== Saccharomyces cerevisiae RTS3 Protein phosphatase type 2A regulatory subunit RTS3 ==

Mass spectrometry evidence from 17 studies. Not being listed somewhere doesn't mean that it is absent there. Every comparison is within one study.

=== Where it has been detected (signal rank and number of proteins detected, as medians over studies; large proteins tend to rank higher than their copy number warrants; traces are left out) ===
* cultured cells | rank 2300 of 4000 (7 studies, 1500 to 2900)

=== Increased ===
* tunicamycin (4 h) vs untreated — wild-type Saccharomyces cerevisiae cells grown in SCD medium — quantified only in WT tunicamycin 4 h (n=4)
* 42 °C for 30 min vs 25 °C — soluble fraction of Saccharomyces cerevisiae cultures — 11x (n=6)
* ups1Δ vs wild type — Saccharomyces cerevisiae cells grown in synthetic complete glucose medium — 7.7x (n=4)
* 42 °C for 60 min vs 25 °C, wild type — Saccharomyces cerevisiae cells — 17x (n=3)
* 42 °C for 60 min vs 25 °C, Hsf1-depleted Msn2/4-deleted cells — Saccharomyces cerevisiae cells — 13x (n=3)
* 37 °C for 60 min vs 25 °C, Hsf1-depleted Msn2/4-deleted cells — Saccharomyces cerevisiae cells — 8x (n=3)
* Hsf1 depletion with Msn2/Msn4 deletion vs wild type, at 37 °C for 60 min — Saccharomyces cerevisiae cells — 2.6x (n=3); this study has 2 more such comparisons
* 2 ug/ml tunicamycin (3 h) vs untreated — whole-cell homogenate of Saccharomyces cerevisiae (strain SSY122) cells grown in SCD medium — quantified only in tunicamycin (n=3)

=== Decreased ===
* Zeocin vs untreated, in arp8 deletion cells — whole-cell extract of alpha-factor G1-arrested Saccharomyces cerevisiae cells — 1.8x (n=3)
* Hsf1 depletion with Msn2/Msn4 deletion vs control strain, at 42 °C for 30 min — Saccharomyces cerevisiae anchor-away strain cells — 2.2x (n=3)
* oleate vs glucose as carbon source — whole cells of Saccharomyces cerevisiae strain BY4741 — quantified only in glucose (n=4)

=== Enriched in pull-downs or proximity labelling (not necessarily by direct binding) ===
* His-Hsc82 pull-down vs untagged strain pull-down — cobalt-affinity pull-downs from UV-irradiated Saccharomyces cerevisiae W303 cells — quantified only in His-Hsc82 WT (n=3)
* His-Hsp90-Bpa pull-down vs untagged strain pull-down — cobalt-affinity pull-downs from UV-irradiated Saccharomyces cerevisiae W303 cells — quantified only in Hsp90-Bpa (n=3)
* microcystin-LR beads (rapamycin-treated cells) vs empty beads — pull-downs from Saccharomyces cerevisiae cell lysates — 6.8x (n=3)
* TurboID-V5-Rts3 vs TurboID-V5-Envy — streptavidin pull-downs from biotin-labelled Saccharomyces cerevisiae cells treated with rapamycin (200 ng/ml, 30 min) — quantified only in TurboID-Rts3 (n=3)
* TurboID-V5-Rts3 vs NLS-TurboID-V5-Envy — streptavidin pull-downs from biotin-labelled Saccharomyces cerevisiae cells treated with rapamycin (200 ng/ml, 30 min) — 3.5x (n=3)

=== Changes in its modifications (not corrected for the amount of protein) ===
* S172 phosphorylation (P53289): rapamycin for 1 h vs untreated, in npr1 deletion cells — Saccharomyces cerevisiae cells grown in synthetic dextrose complete medium — 5.6x higher (n=3)
* S172 phosphorylation (P53289): nitrogen starvation vs exponential growth, wild type — Saccharomyces cerevisiae wild-type cells grown in synthetic dextrose complete medium — 1.9x higher (n=6)
* S192 phosphorylation (P53289): rapamycin for 1 h vs untreated, in npr1 deletion cells — Saccharomyces cerevisiae cells grown in synthetic dextrose complete medium — 3.2x higher (n=3)
* S216 phosphorylation (P53289): rapamycin for 1 h vs untreated, in npr1 deletion cells — Saccharomyces cerevisiae cells grown in synthetic dextrose complete medium — 8.4x higher (n=3)
* S219 phosphorylation (P53289): rapamycin for 1 h vs untreated, in npr1 deletion cells — Saccharomyces cerevisiae cells grown in synthetic dextrose complete medium — 5.5x higher (n=3)
* S237 phosphorylation (P53289): rapamycin for 1 h vs untreated, in npr1 deletion cells — Saccharomyces cerevisiae cells grown in synthetic dextrose complete medium — 6.1x higher (n=3)
* S237 phosphorylation (P53289): nitrogen starvation vs exponential growth, wild type — Saccharomyces cerevisiae wild-type cells grown in synthetic dextrose complete medium — 2.1x higher (n=6)
* S238 phosphorylation (P53289): heat shock vs exponential growth, both untreated — Saccharomyces cerevisiae cells grown in SD medium — quantified only in heat shock untreated (n=3)
* S238 phosphorylation (P53289): nitrogen starvation vs exponential growth, wild type — Saccharomyces cerevisiae wild-type cells grown in synthetic dextrose complete medium — 6x higher (n=6)
* S241 phosphorylation (P53289): rapamycin for 1 h vs untreated, in npr1 deletion cells — Saccharomyces cerevisiae cells grown in synthetic dextrose complete medium — 17x higher (n=3)
* S241 phosphorylation (P53289): nitrogen starvation vs exponential growth, wild type — Saccharomyces cerevisiae wild-type cells grown in synthetic dextrose complete medium — 3.1x higher (n=6)
* S261 phosphorylation (P53289): rapamycin for 1 h vs untreated, in npr1 deletion cells — Saccharomyces cerevisiae cells grown in synthetic dextrose complete medium — 2.8x higher (n=3)
* S261 phosphorylation (P53289): nitrogen starvation vs exponential growth, wild type — Saccharomyces cerevisiae wild-type cells grown in synthetic dextrose complete medium — 1.7x lower (n=6)
* S30 phosphorylation (P53289): nitrogen starvation vs exponential growth, wild type — Saccharomyces cerevisiae wild-type cells grown in synthetic dextrose complete medium — 2.5x higher (n=6)
* S47 phosphorylation (P53289): rapamycin for 1 h vs untreated, in npr1 deletion cells — Saccharomyces cerevisiae cells grown in synthetic dextrose complete medium — 7.7x higher (n=3)
* S47 phosphorylation (P53289): PKA inhibitor vs untreated, in exponential growth — Saccharomyces cerevisiae cells grown in SD medium — 2.2x higher (n=3)
* S47 phosphorylation (P53289): nitrogen starvation vs exponential growth, wild type — Saccharomyces cerevisiae wild-type cells grown in synthetic dextrose complete medium — 3.1x higher (n=6)
* S49 phosphorylation (P53289): rapamycin for 1 h vs untreated, in npr1 deletion cells — Saccharomyces cerevisiae cells grown in synthetic dextrose complete medium — 9.7x higher (n=3)
* S50 phosphorylation (P53289): rapamycin for 1 h vs untreated, in npr1 deletion cells — Saccharomyces cerevisiae cells grown in synthetic dextrose complete medium — 6.8x higher (n=3)
* S50 phosphorylation (P53289): PKA inhibitor vs untreated, in exponential growth — Saccharomyces cerevisiae cells grown in SD medium — 2.2x higher (n=3)
* S50 phosphorylation (P53289): nitrogen starvation vs exponential growth, wild type — Saccharomyces cerevisiae wild-type cells grown in synthetic dextrose complete medium — 1.8x higher (n=6)
* S51 phosphorylation (P53289): heat shock vs exponential growth, both untreated — Saccharomyces cerevisiae cells grown in SD medium — quantified only in heat shock untreated (n=3)
* S51 phosphorylation (P53289): nitrogen starvation vs exponential growth, wild type — Saccharomyces cerevisiae wild-type cells grown in synthetic dextrose complete medium — 4.9x higher (n=6)
* S53 phosphorylation (P53289): rapamycin for 1 h vs untreated, in npr1 deletion cells — Saccharomyces cerevisiae cells grown in synthetic dextrose complete medium — 12x higher (n=3)
* S55 phosphorylation (P53289): heat shock vs exponential growth, both untreated — Saccharomyces cerevisiae cells grown in SD medium — quantified only in heat shock untreated (n=3)
* S55 phosphorylation (P53289): nitrogen starvation vs exponential growth, wild type — Saccharomyces cerevisiae wild-type cells grown in synthetic dextrose complete medium — 4.2x higher (n=6)
* S64 phosphorylation (P53289): nocodazole mitotic arrest (90 min) vs early S-phase (30 min) after release from G1 — W303 Saccharomyces cerevisiae cells synchronized in G1 with alpha factor and released — 1.4x lower (n=3)
* T152 phosphorylation (P53289): rapamycin for 1 h vs untreated, in npr1 deletion cells — Saccharomyces cerevisiae cells grown in synthetic dextrose complete medium — 5x higher (n=3)
* T29 phosphorylation (P53289): rapamycin for 1 h vs untreated, in npr1 deletion cells — Saccharomyces cerevisiae cells grown in synthetic dextrose complete medium — 11x higher (n=3)
* T48 phosphorylation (P53289): rapamycin for 1 h vs untreated, in npr1 deletion cells — Saccharomyces cerevisiae cells grown in synthetic dextrose complete medium — 6.1x higher (n=3)
* T48 phosphorylation (P53289): nitrogen starvation vs exponential growth, wild type — Saccharomyces cerevisiae wild-type cells grown in synthetic dextrose complete medium — 1.8x higher (n=6)